== Danio rerio Fibromodulin (fmodb) ==

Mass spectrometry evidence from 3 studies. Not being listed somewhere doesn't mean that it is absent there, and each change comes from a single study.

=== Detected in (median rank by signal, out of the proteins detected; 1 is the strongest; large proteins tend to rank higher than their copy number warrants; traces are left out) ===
larva [#1400 of 6000 (1 study)]
larval trunk [#1800 of 5700 (1 study)]
embryo [#3200 of 7700 (1 study)]